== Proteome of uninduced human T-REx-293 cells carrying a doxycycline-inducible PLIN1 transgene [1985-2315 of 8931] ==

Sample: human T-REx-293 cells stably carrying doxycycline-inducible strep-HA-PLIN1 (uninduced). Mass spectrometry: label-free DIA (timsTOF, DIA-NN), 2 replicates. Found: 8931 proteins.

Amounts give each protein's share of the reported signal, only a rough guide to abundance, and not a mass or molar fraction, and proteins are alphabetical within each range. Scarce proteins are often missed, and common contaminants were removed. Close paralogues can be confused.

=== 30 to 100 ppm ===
  ABCB7 (Iron-sulfur clusters transporter ABCB7, mitochondrial)
  ABHD10 (Palmitoyl-protein thioesterase ABHD10, mitochondrial)
  ACAA1 (3-ketoacyl-CoA thiolase, peroxisomal)
  ADD3 (Gamma-adducin)
  ADNP (Activity-dependent neuroprotector homeobox protein)
  AFDN (Afadin)
  AFF1 (AF4/FMR2 family member 1)
  AGFG1 (Arf-GAP domain and FG repeat-containing protein 1)
  AGTRAP (Type-1 angiotensin II receptor-associated protein)
  AKAP12 (A-kinase anchor protein 12)
  ALDH4A1 (Delta-1-pyrroline-5-carboxylate dehydrogenase, mitochondrial)
  ALG3 (Dol-P-Man:Man(5)GlcNAc(2)-PP-Dol alpha-1,3-mannosyltransferase)
  ALG5 (Dolichyl-phosphate beta-glucosyltransferase)
  ALKBH5 (RNA demethylase ALKBH5)
  AP1S1 (AP-1 complex subunit sigma-1A)
  AP2S1 (AP-2 complex subunit sigma)
  AP3S1 (AP-3 complex subunit sigma-1)
  APP (Amyloid-beta precursor protein)
  AQR (RNA helicase aquarius)
  ARHGEF2 (Rho guanine nucleotide exchange factor 2)
  ARL8B (ADP-ribosylation factor-like protein 8B)
  ARPC1B (Actin-related protein 2/3 complex subunit 1B)
  ARPC5 (Actin-related protein 2/3 complex subunit 5)
  ASPH (Aspartyl/asparaginyl beta-hydroxylase)
  ASS1 (Argininosuccinate synthase)
  ATF1 (Cyclic AMP-dependent transcription factor ATF-1)
  ATP5F1EP2 (ATP synthase subunit epsilon-like protein, mitochondrial)
  ATP6AP1 (V-type proton ATPase subunit S1)
  AURKB (Aurora kinase B)
  B2M (Beta-2-microglobulin)
  BABAM1 (BRISC and BRCA1-A complex member 1)
  BCAT1 (Branched-chain-amino-acid aminotransferase, cytosolic)
  BCAT2 (Branched-chain-amino-acid aminotransferase, mitochondrial)
  BNIP1 (Vesicle transport protein SEC20)
  BRD3 (Bromodomain-containing protein 3)
  BROX (BRO1 domain-containing protein BROX)
  BUD31 (Protein BUD31 homolog)
  CAB39L (Calcium-binding protein 39-like)
  CACUL1 (CDK2-associated and cullin domain-containing protein 1)
  CAMK2B/CAMK2G/CAMK2D (Calcium/calmodulin-dependent protein kinase type II subunit beta)
  CARS2 (Probable cysteine--tRNA ligase, mitochondrial)
  CAV1 (Caveolin-1)
  CCDC6 (Coiled-coil domain-containing protein 6)
  CD9 (CD9 antigen)
  CDH2 (Cadherin-2)
  CDK5RAP3 (CDK5 regulatory subunit-associated protein 3)
  CEBPZ (CCAAT/enhancer-binding protein zeta)
  CHAF1A (Chromatin assembly factor 1 subunit A)
  CHMP1A (Charged multivesicular body protein 1a)
  CIR1 (Corepressor interacting with RBPJ 1)
  CLASP1 (CLIP-associating protein 1)
  CLPB (Mitochondrial disaggregase)
  CNTRL (Centriolin)
  CORO7 (Coronin-7)
  CPSF1 (Cleavage and polyadenylation specificity factor subunit 1)
  CRNKL1 (Crooked neck-like protein 1)
  CSNK1A1 (Casein kinase I isoform alpha)
  CUL2 (Cullin-2)
  CUTA (Protein CutA)
  CYFIP1 (Cytoplasmic FMR1-interacting protein 1)
  CYRIB (CYFIP-related Rac1 interactor B)
  DDX20 (Probable ATP-dependent RNA helicase DDX20)
  DHRS7B (Dehydrogenase/reductase SDR family member 7B)
  DLG1 (Disks large homolog 1)
  DNAJB6 (DnaJ homolog subfamily B member 6)
  DNAJC11 (DnaJ homolog subfamily C member 11)
  DNAJC5 (DnaJ homolog subfamily C member 5)
  DPH2 (2-(3-amino-3-carboxypropyl)histidine synthase subunit 2)
  DST (Dystonin)
  ECPAS (Proteasome adapter and scaffold protein ECM29)
  EEA1 (Early endosome antigen 1)
  EIF2AK2 (Interferon-induced, double-stranded RNA-activated protein kinase)
  EIF2B4 (Translation initiation factor eIF2B subunit delta)
  EIF4G3 (Eukaryotic translation initiation factor 4 gamma 3)
  ENOPH1 (Enolase-phosphatase E1)
  ERLIN1 (Erlin-1)
  EXOSC5 (Exosome complex component RRP46)
  FAM136A (Protein FAM136A)
  FAM171B (Protein FAM171B)
  FANCI (Fanconi anemia group I protein)
  FBN2 (Fibrillin-2)
  FECH (Ferrochelatase, mitochondrial)
  FKBP5 (Peptidyl-prolyl cis-trans isomerase FKBP5)
  FNTA (Protein farnesyltransferase/geranylgeranyltransferase type-1 subunit alpha)
  FTH1 (Ferritin heavy chain)
  FTO (Alpha-ketoglutarate-dependent dioxygenase FTO)
  GAK (Cyclin-G-associated kinase)
  GAPVD1 (GTPase-activating protein and VPS9 domain-containing protein 1)
  GATAD2A (Transcriptional repressor p66-alpha)
  GATAD2B (Transcriptional repressor p66-beta)
  GCLM (Glutamate--cysteine ligase regulatory subunit)
  GEMIN4 (Gem-associated protein 4)
  GINS3 (DNA replication complex GINS protein PSF3)
  GLMN (Glomulin)
  GLUL (Glutamine synthetase)
  GMFB (Glia maturation factor beta)
  GNA13 (Guanine nucleotide-binding protein subunit alpha-13)
  GOLPH3 (Golgi phosphoprotein 3)
  GPATCH4 (G patch domain-containing protein 4)
  GPD2 (Glycerol-3-phosphate dehydrogenase, mitochondrial)
  GTF2F2 (General transcription factor IIF subunit 2)
  GUK1 (Guanylate kinase)
  GYS1 (Glycogen [starch] synthase, muscle)
  HACL1 (2-hydroxyacyl-CoA lyase 1)
  HARS2 (Histidine--tRNA ligase, mitochondrial)
  HDDC2 (5'-deoxynucleotidase HDDC2)
  HELLS (Lymphoid-specific helicase)
  HSDL2 (Hydroxysteroid dehydrogenase-like protein 2)
  IBA57 (Iron-sulfur cluster assembly factor IBA57, mitochondrial)
  IDH3G (Isocitrate dehydrogenase [NAD] subunit gamma, mitochondrial)
  ILKAP (Integrin-linked kinase-associated serine/threonine phosphatase 2C)
  IPO8 (Importin-8)
  IRF2BP2 (Interferon regulatory factor 2-binding protein 2)
  IST1 (IST1 homolog)
  KANK2 (KN motif and ankyrin repeat domain-containing protein 2)
  KIF4A (Chromosome-associated kinesin KIF4A)
  KYAT3 (Kynurenine--oxoglutarate transaminase 3)
  LAMB1 (Laminin subunit beta-1)
  LARS2 (Leucine--tRNA ligase, mitochondrial)
  LEMD2 (LEM domain-containing protein 2)
  LPCAT3 (Lysophospholipid acyltransferase 5)
  LSM3 (U6 snRNA-associated Sm-like protein LSm3)
  LSM6 (U6 snRNA-associated Sm-like protein LSm6)
  LUZP1 (Leucine zipper protein 1)
  MAGT1 (Dolichyl-diphosphooligosaccharide--protein glycosyltransferase subunit MAGT1)
  MAIP1 (m-AAA protease-interacting protein 1, mitochondrial)
  MAK16 (Protein MAK16 homolog)
  MAP2K1 (Dual specificity mitogen-activated protein kinase kinase 1)
  MCAT (Malonyl-CoA-acyl carrier protein transacylase, mitochondrial)
  MED23 (Mediator of RNA polymerase II transcription subunit 23)
  MEPCE (7SK snRNA methylphosphate capping enzyme)
  MMUT (Methylmalonyl-CoA mutase, mitochondrial)
  MORC2 (ATPase MORC2)
  MPI (Mannose-6-phosphate isomerase)
  MRPL1 (Large ribosomal subunit protein uL1m)
  MRPL10 (Large ribosomal subunit protein uL10m)
  MRPL20 (Large ribosomal subunit protein bL20m)
  MRPL24 (Large ribosomal subunit protein uL24m)
  MRPL30 (Large ribosomal subunit protein uL30m)
  MRPL4 (Large ribosomal subunit protein uL4m)
  MRPL57 (Large ribosomal subunit protein mL63)
  MRPS10 (Small ribosomal subunit protein uS10m)
  MRPS11 (Small ribosomal subunit protein uS11m)
  MRPS14 (Small ribosomal subunit protein uS14m)
  MRRF (Ribosome-recycling factor, mitochondrial)
  MSH3 (DNA mismatch repair protein Msh3)
  MSMO1 (Methylsterol monooxygenase 1)
  MT-ND5 (NADH-ubiquinone oxidoreductase chain 5)
  MTX2 (Metaxin-2)
  MYADM (Myeloid-associated differentiation marker)
  MYO1C (Unconventional myosin-Ic)
  MYO6 (Unconventional myosin-VI)
  NADK2 (NAD kinase 2, mitochondrial)
  NCAPD2 (Condensin complex subunit 1)
  NIPBL (Nipped-B-like protein)
  NIT2 (Omega-amidase NIT2)
  NKAPL/NKAP (NKAP-like protein)
  NLN (Neurolysin, mitochondrial)
  NOL10 (Nucleolar protein 10)
  NOL6 (Nucleolar protein 6)
  NOP10 (H/ACA ribonucleoprotein complex subunit 3)
  NPC1 (NPC intracellular cholesterol transporter 1)
  NT5DC2 (5'-nucleotidase domain-containing protein 2)
  NUDCD2 (NudC domain-containing protein 2)
  NUDT1 (Oxidized purine nucleoside triphosphate hydrolase)
  NUDT9 (ADP-ribose pyrophosphatase, mitochondrial)
  NUFIP2 (FMR1-interacting protein NUFIP2)
  NUP153 (Nuclear pore complex protein Nup153)
  NUP160 (Nuclear pore complex protein Nup160)
  NUP214 (Nuclear pore complex protein Nup214)
  NUP88 (Nuclear pore complex protein Nup88)
  NXF1 (Nuclear RNA export factor 1)
  OCIAD1 (OCIA domain-containing protein 1)
  OPA1 (Dynamin-like GTPase OPA1, mitochondrial)
  OSBPL8 (Oxysterol-binding protein-related protein 8)
  OXR1 (Oxidation resistance protein 1)
  OXSR1 (Serine/threonine-protein kinase OSR1)
  PACSIN2 (Protein kinase C and casein kinase substrate in neurons protein 2)
  PAF1 (RNA polymerase II-associated factor 1 homolog)
  PAK2 (Serine/threonine-protein kinase PAK 2)
  PAPOLA (Poly(A) polymerase alpha)
  PCLO (Protein piccolo)
  PCYOX1L (Prenylcysteine oxidase 1-like)
  PDCD4 (Programmed cell death protein 4)
  PDE12 (2',5'-phosphodiesterase 12)
  PDS5B (Sister chromatid cohesion protein PDS5 homolog B)
  PELO (Protein pelota homolog)
  PEX14 (Peroxisomal membrane protein PEX14)
  PHF14 (PHD finger protein 14)
  PHF5A (PHD finger-like domain-containing protein 5A)
  PI4K2A (Phosphatidylinositol 4-kinase type 2-alpha)
  PICALM (Phosphatidylinositol-binding clathrin assembly protein)
  PIGS (GPI-anchor transamidase component PIGS)
  PKMYT1 (Membrane-associated tyrosine- and threonine-specific cdc2-inhibitory kinase)
  PLAA (Phospholipase A-2-activating protein)
  PLBD2 (Putative phospholipase B-like 2)
  POFUT1 (GDP-fucose protein O-fucosyltransferase 1)
  POLD1 (DNA polymerase delta catalytic subunit)
  POLE3 (DNA polymerase epsilon subunit 3)
  POLR3F (DNA-directed RNA polymerase III subunit RPC6)
  PON2 (Serum paraoxonase/arylesterase 2)
  POP1 (Ribonucleases P/MRP protein subunit POP1)
  PPID (Peptidyl-prolyl cis-trans isomerase D)
  PPIE (Peptidyl-prolyl cis-trans isomerase E)
  PPIG (Peptidyl-prolyl cis-trans isomerase G)
  PPIL4 (Peptidyl-prolyl cis-trans isomerase-like 4)
  PPP1R12A (Protein phosphatase 1 regulatory subunit 12A)
  PPP1R7 (Protein phosphatase 1 regulatory subunit 7)
  PPP1R8 (Nuclear inhibitor of protein phosphatase 1)
  PQBP1 (Polyglutamine-binding protein 1)
  PREB (Guanine nucleotide-exchange factor SEC12)
  PRIM2 (DNA primase large subunit)
  PRKAG1 (5'-AMP-activated protein kinase subunit gamma-1)
  PRP4K (Serine/threonine-protein kinase PRP4 homolog)
  PRPF31 (U4/U6 small nuclear ribonucleoprotein Prp31)
  PRPS2/PRPS1 (Ribose-phosphate pyrophosphokinase 2)
  PRXL2A (Peroxiredoxin-like 2A)
  PSEN1 (Presenilin-1)
  PSMD9 (26S proteasome non-ATPase regulatory subunit 9)
  PSMG3 (Proteasome assembly chaperone 3)
  PSPH (Phosphoserine phosphatase)
  PTK7 (Inactive tyrosine-protein kinase 7)
  PTPRF (Receptor-type tyrosine-protein phosphatase F)
  PURB (Transcriptional regulator protein Pur-beta)
  PUS7 (Pseudouridylate synthase 7 homolog)
  QKI (KH domain-containing RNA-binding protein QKI)
  QPCTL (Glutaminyl-peptide cyclotransferase-like protein)
  RAB23 (Ras-related protein Rab-23)
  RAB3IP (Rab-3A-interacting protein)
  RAB4A (Ras-related protein Rab-4A)
  RAB5A (Ras-related protein Rab-5A)
  RAB5B (Ras-related protein Rab-5B)
  RAB9A (Ras-related protein Rab-9A)
  RACGAP1 (Rac GTPase-activating protein 1)
  RAD21 (Double-strand-break repair protein rad21 homolog)
  RBBP5 (Retinoblastoma-binding protein 5)
  RBBP6 (E3 ubiquitin-protein ligase RBBP6)
  RBM12B (RNA-binding protein 12B)
  RBM42 (RNA-binding protein 42)
  RBM6 (RNA-binding protein 6)
  RGP1 (RAB6A-GEF complex partner protein 2)
  RNMT (mRNA cap guanine-N(7) methyltransferase)
  RPAP3 (RNA polymerase II-associated protein 3)
  RRP7A (Ribosomal RNA-processing protein 7 homolog A)
  RRP9 (U3 small nucleolar RNA-interacting protein 2)
  RSU1 (Ras suppressor protein 1)
  RTCA (RNA 3'-terminal phosphate cyclase)
  SAMD4B (Protein Smaug homolog 2)
  SAR1B (Small COPII coat GTPase SAR1B)
  SCAMP2 (Secretory carrier-associated membrane protein 2)
  SCML2 (Sex comb on midleg-like protein 2)
  SDAD1 (Protein SDA1 homolog)
  SDCBP (Syntenin-1)
  SEC16A (Protein transport protein Sec16A)
  SEC31A (Protein transport protein Sec31A)
  SEC62 (Translocation protein SEC62)
  SERPINB1 (Leukocyte elastase inhibitor)
  SFSWAP (Splicing factor, suppressor of white-apricot homolog)
  SIGMAR1 (Sigma non-opioid intracellular receptor 1)
  SKIC3 (Superkiller complex protein 3)
  SLC35B2 (Adenosine 3'-phospho 5'-phosphosulfate transporter 1)
  SLTM (SAFB-like transcription modulator)
  SMAP1 (Stromal membrane-associated protein 1)
  SMNDC1 (Survival of motor neuron-related-splicing factor 30)
  SNAPIN (SNARE-associated protein Snapin)
  SNX4 (Sorting nexin-4)
  SOAT1 (Sterol O-acyltransferase 1)
  SPNS1 (Protein spinster homolog 1)
  SQSTM1 (Sequestosome-1)
  STAG2 (Cohesin subunit SA-2)
  STAM (Signal transducing adapter molecule 1)
  STEEP1 (STING ER exit protein)
  STRBP (Spermatid perinuclear RNA-binding protein)
  STXBP3 (Syntaxin-binding protein 3)
  SUPT6H (Transcription elongation factor SPT6)
  SUPV3L1 (ATP-dependent RNA helicase SUPV3L1, mitochondrial)
  SYF2 (Pre-mRNA-splicing factor SYF2)
  SYMPK (Symplekin)
  TACC3 (Transforming acidic coiled-coil-containing protein 3)
  TENT4B (Terminal nucleotidyltransferase 4B)
  TFCP2 (Alpha-globin transcription factor CP2)
  TFDP1 (Transcription factor Dp-1)
  TFIP11 (Tuftelin-interacting protein 11)
  THEM6 (Protein THEM6)
  THUMPD1 (THUMP domain-containing protein 1)
  TIMM17B (Mitochondrial import inner membrane translocase subunit Tim17-B)
  TIPRL (TIP41-like protein)
  TJP1 (Tight junction protein 1)
  TM9SF2 (Transmembrane 9 superfamily member 2)
  TM9SF3 (Transmembrane 9 superfamily member 3)
  TM9SF4 (Transmembrane 9 superfamily member 4)
  TMED7 (Transmembrane emp24 domain-containing protein 7)
  TMEM201 (Transmembrane protein 201)
  TMEM65 (Transmembrane protein 65)
  TMT1A (Thiol S-methyltransferase TMT1A)
  TNPO3 (Transportin-3)
  TNRC6B (Trinucleotide repeat-containing gene 6B protein)
  TOMM22 (Mitochondrial import receptor subunit TOM22 homolog)
  TRAPPC11 (Trafficking protein particle complex subunit 11)
  TRMT112 (Multifunctional methyltransferase subunit TRM112-like protein)
  TSEN2 (tRNA-splicing endonuclease subunit Sen2)
  TXNDC17 (Thioredoxin domain-containing protein 17)
  UBE2T (Ubiquitin-conjugating enzyme E2 T)
  UBE2V2 (Ubiquitin-conjugating enzyme E2 variant 2)
  UBLCP1 (Ubiquitin-like domain-containing CTD phosphatase 1)
  UBQLN4 (Ubiquilin-4)
  UBXN4 (UBX domain-containing protein 4)
  UCK2 (Uridine-cytidine kinase 2)
  UGGT1 (UDP-glucose:glycoprotein glucosyltransferase 1)
  UGP2 (UTP--glucose-1-phosphate uridylyltransferase)
  UMPS (Uridine 5'-monophosphate synthase)
  UNG (Uracil-DNA glycosylase)
  USP11 (Ubiquitin carboxyl-terminal hydrolase 11)
  USP33 (Ubiquitin carboxyl-terminal hydrolase 33)
  USP9Y/USP9X (Ubiquitin carboxyl-terminal hydrolase 9Y)
  UTP14A (U3 small nucleolar RNA-associated protein 14 homolog A)
  UTP6 (U3 small nucleolar RNA-associated protein 6 homolog)
  VKORC1L1 (Vitamin K epoxide reductase complex subunit 1-like protein 1)
  VPS25 (Vacuolar protein-sorting-associated protein 25)
  VPS45 (Vacuolar protein sorting-associated protein 45)
  WDR74 (WD repeat-containing protein 74)
  WNK1 (Serine/threonine-protein kinase WNK1)
  XAB2 (Pre-mRNA-splicing factor SYF1)
  XRCC1 (DNA repair protein XRCC1)
  YRDC (Threonylcarbamoyl-AMP synthase)
  YTHDC1 (YTH domain-containing protein 1)
  ZC3H14 (Zinc finger CCCH domain-containing protein 14)
  ZC3H18 (Zinc finger CCCH domain-containing protein 18)
  ZNF267 (Zinc finger protein 267)
  ZNF598 (E3 ubiquitin-protein ligase ZNF598)
  ZNF711 (Zinc finger protein 711)